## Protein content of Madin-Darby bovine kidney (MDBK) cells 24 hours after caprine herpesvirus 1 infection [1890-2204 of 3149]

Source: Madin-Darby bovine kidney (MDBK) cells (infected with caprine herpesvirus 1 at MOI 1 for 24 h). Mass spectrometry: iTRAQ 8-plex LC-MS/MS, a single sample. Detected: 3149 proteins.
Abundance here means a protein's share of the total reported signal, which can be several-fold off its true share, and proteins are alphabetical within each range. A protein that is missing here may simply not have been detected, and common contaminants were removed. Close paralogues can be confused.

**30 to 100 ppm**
Gene name	Description
AASDHPPT	Uncharacterized protein
ABCB7	ATP binding cassette subfamily B member 7
ACAD11	Acyl-CoA dehydrogenase family member 11
ACSL5	Acyl-CoA synthetase long-chain family member 5
ACYP1	Acylphosphatase-1
ADRM1	Proteasomal ubiquitin receptor ADRM1
AHCTF1	AT-hook containing transcription factor 1
AKAP1	A-kinase anchoring protein 1
AKAP8	AKAP8 protein
AKAP9	A-kinase anchoring protein 9
AKT1	RAC-alpha serine/threonine-protein kinase
ALDH5A1	Aldehyde dehydrogenase 5 family member A1
ALDOC	Fructose-bisphosphate aldolase
AMPD3	AMP deaminase
ANKRD40	ANKRD40 protein
ARHGAP35	Rho GTPase activating protein 35
ARL8A	ADP ribosylation factor like GTPase 8A
ARMC1	Armadillo repeat-containing protein 1
ASMTL	Acetylserotonin O-methyltransferase-like
ATP11A	Phospholipid-transporting ATPase
ATP2B4	Plasma membrane calcium-transporting ATPase 4
ATP5MJ	ATP synthase F(0) complex subunit j, mitochondrial
ATXN7L3B	Ataxin 7 like 3B
BCKDHA	2-oxoisovalerate dehydrogenase subunit alpha
BCL7B	B-cell CLL/lymphoma 7 protein family member B
BLMH	Bleomycin hydrolase
BRIX1	Ribosome biogenesis protein BRX1 homolog
BYSL	Bystin
C14H8orf33	Chromosome 8 open reading frame 33
C1QBP	Complement component 1 Q subcomponent-binding protein, mitochondrial
C29H11orf68	Chromosome 11 open reading frame 68
C8H9orf64	Queuosine salvage protein
CACYBP	Calcyclin-binding protein
CASP6	Caspase-6
CD47	Leukocyte surface antigen CD47
CDC123	Translation initiation factor eIF2 assembly protein
CDC37L1	Hsp90 co-chaperone Cdc37-like 1
CDC42	CDC42 protein
CDC42EP1	Cdc42 effector protein 1
CDH2	Cadherin-2
CDK12	Cyclin-dependent kinase 12
CDK4	Cyclin-dependent kinase 4
CEBPZ	CEBPZ protein
CERS6	Ceramide synthase 6
CETN2	Centrin-2
CFDP1	Craniofacial development protein 1
CHD1	Chromodomain helicase DNA binding protein 1
CHMP3	Charged multivesicular body protein 3
CKAP2	Cytoskeleton-associated protein 2
CLPB	Mitochondrial disaggregase
CNPY2	Canopy 2 homolog (Zebrafish)
COA7	Cytochrome c oxidase assembly factor 7 (putative)
COL18A1	COL18A1 protein
COMMD9	COMM domain-containing protein 9
CORO7	Coronin
CPD	Carboxypeptidase D
CRELD2	Protein disulfide isomerase CRELD2
CRNKL1	Crooked neck pre-mRNA splicing factor 1
CSAD	Cysteine sulfinic acid decarboxylase
CSNK1D	Casein kinase I isoform delta
CSNK2A2	Casein kinase II subunit alpha'
CUL3	Cullin 3
CUX1	Homeobox protein cut-like
DAP3	DAP3 protein
DBR1	DBR1 protein
DCAF1	DDB1 and CUL4 associated factor 1
DCTPP1	dCTP pyrophosphatase 1
DDX25	ATP-dependent RNA helicase DDX25
DDX49	DEAD (Asp-Glu-Ala-Asp) box polypeptide 49
DENR	Density-regulated protein
DHX30	Putative ATP-dependent RNA helicase DHX30
DIP2B	Disco interacting protein 2 homolog B
DPM1	Dolichol-phosphate mannosyltransferase subunit 1
DR1	Down-regulator of transcription 1
DRG1	Developmentally-regulated GTP-binding protein 1
DYNC1I2	Cytoplasmic dynein 1 intermediate chain 2
DYNLRB1	Dynein light chain roadblock-type 1
ECH1	ECH1 protein
EFL1	Elongation factor like GTPase 1
EIF2A	Eukaryotic translation initiation factor 2A
EIF2B2	Translation initiation factor eIF2B subunit beta
eIF4GI	eIF4GI protein
EML3	EML3 protein
EPB41L3	Erythrocyte membrane protein band 4.1 like 3
EPS15	EPS15 protein
ES1	Es1 protein
ESD	S-formylglutathione hydrolase
EXOC2	Exocyst complex component 2
EYA3	Eyes absent homolog
F1MK38	Uncharacterized protein
F1MNQ4	Superoxide dismutase
F6R352	Uncharacterized protein
FAF2	FAS-associated factor 2
FAM114A1	Protein FAM114A2
FAM114A2	Family with sequence similarity 114 member A2
FDXR	NADPH:adrenodoxin oxidoreductase, mitochondrial
FEN1	Flap endonuclease 1
FIP1L1	Factor interacting with PAPOLA and CPSF1
FKBP15	Peptidylprolyl isomerase
FLOT2	Flotillin-2
FOCAD	Focadhesin
G3MWH4	Core Histone H2A/H2B/H3 domain-containing protein
G3MYV5	Uncharacterized protein
GAK	Cyclin G associated kinase
GALT	Galactose-1-phosphate uridylyltransferase
GATAD2B	GATA zinc finger domain containing 2B
GFM2	Ribosome-releasing factor 2, mitochondrial
GLUL	Glutamine synthetase
GNAI3	G protein subunit alpha i3
GNS	N-acetylglucosamine-6-sulfatase
GOLM2	Protein GOLM2
GOLPH3	Golgi phosphoprotein 3
GPHN	Gephyrin
GPSM1	G protein signaling modulator 1
GSTO1	Uncharacterized protein
GTF2F2	General transcription factor IIF subunit 2
GTF2I	General transcription factor II-I
H2BC15	Histone H2B type 1-N
HDAC7	Histone deacetylase
HDHD2	Haloacid dehalogenase-like hydrolase domain-containing protein 2
HIP1R	Huntingtin interacting protein 1 related
HIST2H2AB	Histone H2A
HLTF	Helicase-like transcription factor
HMG20A	High-mobility group 20A
HMGN2	Non-histone chromosomal protein HMG-17
HMGN4	High mobility group nucleosome-binding domain-containing protein 4
HNRNPLL	Heterogeneous nuclear ribonucleoprotein L like
HSDL2	Hydroxysteroid dehydrogenase-like protein 2
HSPA12A	Heat shock protein family A (Hsp70) member 12A
HSPA13	Heat shock 70 kDa protein 13
HSPBP1	HSPA (Heat shock 70kDa) binding protein, cytoplasmic cochaperone 1
HSPG2	Heparan sulfate proteoglycan 2
HTT	Huntingtin
ILKAP	Integrin-linked kinase-associated serine/threonine phosphatase 2C
IRGQ	Immunity related GTPase Q
KCNAB2	Voltage-gated potassium channel subunit beta-2
KGD4	Alpha-ketoglutarate dehydrogenase component 4
KIFC1	Kinesin-like protein
KNTC1	Kinetochore associated 1
LAMP2	Lysosomal associated membrane protein 2
LANCL1	Glutathione S-transferase LANCL1
LIMD1	LIM domain-containing protein 1
LIMS1	LIM and senescent cell antigen-like-containing domain protein
LLGL1	Lethal giant larvae homolog 1 (Drosophila)
LLPH	Protein LLP homolog
LOC101904477	ZW10 interactor
LOC132345191	ATP synthase F(0) complex subunit e, mitochondrial
LOC523458	Core Histone H2A/H2B/H3 domain-containing protein
LRRC41	Leucine-rich repeat-containing protein 41
LSG1	Large subunit GTPase 1 homolog
MAD1L1	MAD1L1 protein
MAP7	MGC151537 protein
MAPK14	Mitogen-activated protein kinase
MCU	Mitochondrial calcium uniporter
MET	Hepatocyte growth factor receptor
METAP1	Methionine aminopeptidase 1
MLEC	MLEC protein
MMS19	MMS19 nucleotide excision repair protein homolog
MPZL1	Myelin protein zero-like protein 1
MRPL30	39S ribosomal protein L30, mitochondrial
MRPL40	Mitochondrial ribosomal protein L40
MRPL45	39S ribosomal protein L45, mitochondrial
MRPS2	Small ribosomal subunit protein uS2m
MRPS22	28S ribosomal protein S22, mitochondrial
MRPS34	28S ribosomal protein S34, mitochondrial
MTOR	Serine/threonine-protein kinase mTOR
MUT	Methylmalonyl Coenzyme A mutase
MYG1	MYG1 exonuclease
NANP	N-acetylneuraminic acid phosphatase
NAP1L1	Nucleosome assembly protein 1-like 1
NCKAP1	NCK associated protein 1
ND2	NADH-ubiquinone oxidoreductase chain 2
NDUFA2	NADH dehydrogenase [ubiquinone] 1 alpha subcomplex subunit 2
NDUFS4	NADH dehydrogenase [ubiquinone] iron-sulfur protein 4, mitochondrial
NDUFV2	NADH dehydrogenase [ubiquinone] flavoprotein 2, mitochondrial
NECAP1	Adaptin ear-binding coat-associated protein 1
NECTIN2	Nectin cell adhesion molecule 2
NEK9	NIMA related kinase 9
NLRX1	NLRX1 protein
NR2C2AP	Nuclear receptor 2C2-associated protein
NSF	N-ethylmaleimide sensitive factor, vesicle fusing ATPase
NTPCR	Cancer-related nucleoside-triphosphatase homolog
NUP43	NUP43 protein
NUP54	Nucleoporin p54
OGT	O-linked N-acetylglucosamine (GlcNAc) transferase
OSBPL5	Oxysterol-binding protein
OSBPL9	Oxysterol-binding protein
PAFAH1B3	Platelet-activating factor acetylhydrolase IB subunit alpha1
PAIP2	Polyadenylate-binding protein-interacting protein 2
PALLD	Palladin, cytoskeletal associated protein
PALM	Paralemmin
PARD6B	PARD6B protein
PBRM1	Polybromo 1
PCYT1A	PCYT1A protein
PELO	Protein pelota homolog
PGM3	Phosphoacetylglucosamine mutase
PGP	Glycerol-3-phosphate phosphatase
PHLDA1	PHLDA1 protein
PI4K2A	PI4K2A protein
PIP4K2A	Phosphatidylinositol-5-phosphate 4-kinase type 2 alpha
PIP4K2C	Phosphatidylinositol 5-phosphate 4-kinase type-2 gamma
PLIN3	Perilipin
PMEPA1	Prostate transmembrane protein, androgen induced 1
PNO1	RNA-binding protein PNO1
PON2	Serum paraoxonase/arylesterase 2
PPFIA1	Uncharacterized protein
PPIF	Peptidyl-prolyl cis-trans isomerase F, mitochondrial
PPP1R18	KIAA1949
PPP2CA	Serine/threonine-protein phosphatase 2A catalytic subunit alpha isoform
PPP3CA	Protein phosphatase 3 catalytic subunit alpha
PPP4R3A	Protein phosphatase 4 regulatory subunit 3A
PSMA2	Proteasome subunit alpha type-2
PSMB10	Proteasome subunit beta type-10
PTCD3	Small ribosomal subunit protein mS39
PUM1	Pumilio RNA binding family member 1
PURA	Purine rich element binding protein A
PUS1	tRNA pseudouridine synthase
PUS7	Pseudouridylate synthase 7 homolog
PYGB	Glycogen phosphorylase, brain form
Q148I0	Leydig cell tumor 10 kDa protein homolog
Q1LZF3	UPF0449 protein C19orf25 homolog
RAB13	Ras-related protein Rab-13
RAB9A	RAB9A, member RAS oncogene family
RABGGTA	Geranylgeranyl transferase type-2 subunit alpha
RAD18	RAD18 protein
RAD23A	UV excision repair protein RAD23 homolog A
RANBP3	RAN binding protein 3
RBM15	RNA binding motif protein 15
RBM15B	Putative RNA-binding protein 15B
RBM27	Uncharacterized protein
RFC2	Replication factor C subunit 2
RFX5	Regulatory factor X5
RIC8A	Chaperone Ric-8A
RNPS1	RNA-binding protein with serine-rich domain 1
RPP30	Ribonuclease P protein subunit p30
RPRD2	Regulation of nuclear pre-mRNA domain containing 2
SACS	Sacsin molecular chaperone
SAR1B	Small COPII coat GTPase SAR1B
SCARB1	Scavenger receptor class B member 1
SCO2	Protein SCO2 homolog, mitochondrial
SEC14L1	SEC14 like lipid binding 1
SEC24A	Protein transport protein Sec24A
SEC24B	SEC24 homolog B, COPII coat complex component
SEC24D	SEC24 homolog D, COPII coat complex component
SEPHS1	Selenide, water dikinase 1
SEPTIN10	Septin-10
SEPTIN5	Septin-5
SF3A2	Splicing factor 3A subunit 2
SFXN3	Sideroflexin-3
SIN3A	SIN3 transcription regulator family member A
SIPA1L1	Signal induced proliferation associated 1 like 1
SLAIN2	SLAIN motif-containing protein 2
SLC25A11	Mitochondrial 2-oxoglutarate/malate carrier protein
SLC25A46	Solute carrier family 25 member 46
SLC38A1	Solute carrier family 38 member 1
SLFN11	Uncharacterized protein
SMARCD2	SWI/SNF-related matrix-associated actin-dependent regulator of chromatin subfamily D member 2
SMARCE1	SMARCE1 protein
SNU13	NHP2-like protein 1
SNX1	Sorting nexin-1
SNX17	Sorting nexin-17
SNX4	Sorting nexin-4
SNX6	Sorting nexin 6
SPAG5	Sperm-associated antigen 5
SPC25	Kinetochore protein Spc25
SPR	Sepiapterin reductase
SRPK1	SRSF protein kinase 1
STAT3	Signal transducer and activator of transcription
SYNE1	Spectrin repeat containing nuclear envelope protein 1
SYNPO	Synaptopodin
SZRD1	SUZ RNA-binding domain-containing
TAF15	TATA-box binding protein associated factor 15
TATDN1	Deoxyribonuclease TATDN1
TBRG4	FAST kinase domain-containing protein 4
THEX1	Histone mRNA 3' end-specific exonuclease
THOC2	THO complex subunit 2
TIA1	TIA1 cytotoxic granule-associated RNA binding protein
TK1	Thymidine kinase, cytosolic
TLE1	Transducin like enhancer of split 1
TMA16	Translation machinery-associated protein 16
TMEM214	Transmembrane protein 214
TMX4	TMX4 protein
TOE1	Target of EGR1 protein 1
TPP1	Tripeptidyl-peptidase 1
TPX2	Targeting protein for Xklp2
TRAPPC5	Trafficking protein particle complex subunit 5
TRMT6	tRNA (adenine(58)-N(1))-methyltransferase non-catalytic subunit TRM6
TSC22D2	TSC22 domain family member 2
TUBB2A	Tubulin beta chain
TXLNG	Taxilin gamma
U2SURP	U2 snRNP associated SURP domain containing
UAP1	UDP-N-acetylglucosamine pyrophosphorylase 1
UBA3	Ubiquitin-like modifier-activating enzyme 3
UBA5	Ubiquitin-like modifier-activating enzyme 5
UBA6	UBA6 protein
UBA7	UBA7 protein
UBE2J1	Ubiquitin conjugating enzyme E2 J1
UBE2K	Ubiquitin-conjugating enzyme E2 K
UBE2Q1	Ubiquitin conjugating enzyme E2 Q1
UBXN1	UBX domain-containing protein 1
UBXN7	UBX domain-containing protein 7
UCK2	Uridine-cytidine kinase
UTP15	U3 small nucleolar RNA-associated protein 15 homolog
UTP20	UTP20, small subunit processome component
VAT1	Vesicle amine transport 1
VPS33B	Vacuolar protein sorting-associated protein 33B
VPS45	VPS45 protein
VPS4A	Uncharacterized protein
WDHD1	WD repeat and HMG-box DNA binding protein 1
WTAP	Pre-mRNA-splicing regulator WTAP isoform 2
XRCC5	XRCC5 protein
YME1L1	YME1 like 1 ATPase
ZCCHC11	Zinc finger CCHC-type containing 11
ZFR	Zinc finger RNA binding protein
ZMAT2	Zinc finger matrin-type 2